== HFE – Hereditary hemochromatosis protein in Homo sapiens ==

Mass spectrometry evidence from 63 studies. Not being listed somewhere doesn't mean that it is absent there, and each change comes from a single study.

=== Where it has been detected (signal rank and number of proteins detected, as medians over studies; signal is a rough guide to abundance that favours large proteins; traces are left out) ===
SW1463 cells | #110 of 8600 (1 study)
pelvis bone marrow | #940 of 5500 (1 study)
adrenal gland | #1600 of 6300 (1 study)
vertebra bone marrow | #1700 of 5400 (1 study)
thoracic aorta | #2800 of 6800 (1 study)
iPSC-derived macrophages | #3500 of 7200 (2 studies, 3500 to 3600)
A549 cells | #3900 of 8000 (6 studies, 2200 to 6600)
monocyte-derived macrophages | #2900 of 4300 (1 study)
bile duct | #3200 of 4600 (1 study)
dermal fibroblasts | #4100 of 7500 (2 studies, 3900 to 4200)
MDA-MB-231 cells | #4700 of 9300 (2 studies, 4600 to 4900)
H441 cells | #4500 of 7700 (2 studies, 4400 to 4600)
proximal tubular epithelial cells | #4100 of 6400 (1 study)
valve interstitial cells | #4500 of 7600 (1 study)
HFFF-TERT fibroblasts (Homo sapiens with Human betaherpesvirus 5) | #4600 of 7800 (1 study)
vertebra | #4000 of 5700 (1 study)
A549 cells (Homo sapiens with Influenza A virus) | #5000 of 8800 (2 studies, 4100 to 5800)
Huh7 cells | #5000 of 8600 (2 studies, 3300 to 6800)
OECM-1 cells | #4500 of 6700 (1 study)
NCI-H2030 cells | #4300 of 6200 (1 study)
cholangiocytes | #4800 of 7500 (1 study)
PANC-1 cells | #5200 of 8500 (2 studies, 4500 to 5900)
mesenchymal stem cells | #4700 of 6800 (1 study)
breast | #5000 of 7300 (1 study)
1321N1 cells | #6500 of 11000 (1 study)
LS180 cells | #7100 of 11000 (1 study)
SK-MEL-28 cells | #7400 of 11000 (1 study)

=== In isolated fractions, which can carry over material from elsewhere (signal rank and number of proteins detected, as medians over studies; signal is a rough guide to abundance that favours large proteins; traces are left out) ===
A549 cells, early endosomes (Homo sapiens with Influenza A virus) | #670 of 7400 (1 study)
A549 cells, late endosomes (Homo sapiens with Influenza A virus) | #1300 of 7200 (1 study)

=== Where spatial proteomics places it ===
cytosol (UniProt gives cell membrane) | NCI-H2009 cells

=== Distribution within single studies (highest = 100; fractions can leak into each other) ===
pancreas cancer cell lines 100, upper aerodigestive tract cancer cell lines 65, esophagus cancer cell lines 56, ovary cancer cell lines 47, down to prostate cancer cell lines 25
HCC70 cells 100, HCC1937 cells 84, BT-549 cells 82, HCC1954 cells 56, down to MCF7 cells 30
T47D cells 100, BT-20 cells 39, SUM149PT cells 38, HCC38 cells 33, down to MCF7 cells 16
MDA-MB-231 cells 100, BT-549 cells 66, HCC1937 cells 62, MDA-MB-453 cells 56, down to HCC1599 cells 40
NALL-1 cells 100, COG-LL-355h cells 83, MHH-CALL-4 cells 82, CCRF-HSB-2 cells 75, down to Jurkat cells 15
fractions of MDA-MB-231 cells: large extracellular vesicles 100, motile vesicles 85, blebbisomes 58, small extracellular vesicles 31

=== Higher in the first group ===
6 Gy irradiation (48 h) vs untreated, in PBRM1 knockout cells [human 1BR3-hTERT immortalized fibroblasts]: 1.7-fold (n=2)
gefitinib-resistant HCC827/GR vs parental HCC827 [human HCC827 lung adenocarcinoma cells]: quantified only in GR resistant (n=3)
vaccinia virus infection (18 h) vs mock [human HFFF-TERT fibroblasts, cell-surface glycoprotein enrichment]: 2.2-fold (n=2)
PLD3 knockout vs wild type [human HMC3 microglia cells]: 1.5-fold (n=3)
replicative senescent vs proliferative [NP-40-insoluble fraction of human IMR90 lung fibroblasts]: 3-fold (n=4)
replicative senescent vs proliferative [total lysate of human IMR90 lung fibroblasts]: 1.6-fold (n=4)
serum starvation (0.01% FBS, 1 day) vs complete medium [proliferative early-passage human IMR90 lung fibroblasts]: 1.6-fold (n=3)
replicative senescence vs proliferative, both treated with 8 uM Bortezomib for 4 h [human IMR90 lung fibroblasts]: 1.6-fold (n=4)
day 17 of differentiation vs day 0 [human induced pluripotent stem cells differentiated into keratinocytes in culture]: quantified only in Day 17 (n=5)
MALAT1 knockdown vs negative control [human LM3 hepatocellular carcinoma cells]: 1.9-fold (n=3)
CL1-5 cell line vs CL1-0 cell line [membrane proteins from human lung adenocarcinoma cell lines]: 3.4-fold (n=3)
palbociclib (7 days) vs DMSO, in serum-containing medium [human MDA-MB-231 breast cancer cells]: 2.9-fold (n=2)
palbociclib (7 days) vs DMSO, serum-free medium for the last 24 h [human MDA-MB-231 breast cancer cells]: 1.9-fold (n=3)
RMC-7977 (168 h) vs DMSO [human PANC-1 pancreatic cancer cells]: 1.7-fold (n=3)
sotorasib (5 days) vs DMSO [human pancreatic ductal adenocarcinoma cells]: 1.6-fold (n=3)
JWJ-01-306 (5 days) vs DMSO [human pancreatic ductal adenocarcinoma cells]: 1.7-fold (n=3)
5 uM brequinar (24 h) vs DMSO [human PaTu-8988T pancreatic cancer cells]: 1.5-fold (n=3)
tRNALeu(TAA) transfection vs no tRNA, both with 100 nM camptothecin [human TOV-112D ovarian cancer cells treated with transfection reagent]: 2.4-fold (n=3)

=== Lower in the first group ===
DZNep vs vehicle, SARS-CoV infected [human A549-ACE2 cells]: quantified only in SARS-CoV vehicle (n=4)
DZNep vs vehicle, SARS-CoV-2 infected [human A549-ACE2 cells]: quantified only in SARS-CoV-2 vehicle (n=4)
triple-negative breast tumor vs matched adjacent non-tumor tissue [surgically resected breast tissue from patients with triple-negative breast cancer]: 2.4-fold (n=9)
iPSC 201B7 vs parental dermal fibroblasts [human induced pluripotent stem cells 201B7 vs human dermal fibroblasts HDF1388 in culture]: quantified only in Fibroblasts (n=3)
erdafitinib-resistant vs parental [human JMSU1 bladder cancer cells]: 1.8-fold (n=3)
large cell neuroendocrine carcinoma vs adenocarcinoma [early-stage non-small cell lung cancer tumours]: 1.6-fold (n=10)
IFNγ (250 U/ml, 48 h) vs untreated [human MD55A3 melanoma cells]: quantified only in Untreated (n=2)
CDS2 knockout vs control sgRNA [human NCI-H2030 lung cancer cells]: 1.8-fold (n=4)
day 3 vs day 0 of neuronal induction, 3D culture [human ReNcell neural stem cells differentiated into neurons]: 1.8-fold (n=2)
10 µM TCBPA vs DMSO (8 days) [in vitro differentiated human SGBS adipocytes]: 1.8-fold (n=4)
500 nM decitabine vs untreated [human SKOV3-IP1 ovarian cancer cells]: quantified only in control (n=3)

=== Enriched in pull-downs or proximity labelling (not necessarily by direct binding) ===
HA-calnexin pull-down vs HA tag alone, mock-infected [anti-HA pull-downs from human A549 cells constitutively expressing HA-tagged proteins]: quantified only in CNX mock (n=4)
HA-SARS-CoV ORF8 pull-down vs control pull-down [anti-HA pull-downs from human A549 cells expressing HA-tagged viral proteins]: quantified only in SARS ORF8 (n=4)
anti-PD-L1 proximity biotinylation pull-down vs IgG1 isotype control [streptavidin pull-downs of surface proximity-biotinylated proteins from human BLM melanoma cells]: 5.1-fold (n=3)
surface-biotinylated capture vs control capture, normoxia [streptavidin pull-downs from human U87MG glioma cells]: 5.6-fold (n=3)
endocytosed biotinylated capture vs control capture, normoxia [streptavidin pull-downs from human U87MG glioma cells]: 28-fold (n=3)

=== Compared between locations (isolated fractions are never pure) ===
late vs early endosomes, infected without amphotericin B [Homo sapiens A549 cells]: 2.2-fold lower (n=3)
membrane/organelle fraction vs cytosol, resting cells [Homo sapiens CD4+ T cells]: 1.6-fold lower (n=3)
MoVes vs small EVs [extracellular vesicles from human MDA-MB-231 breast cancer cells]: 2.7-fold higher (n=3)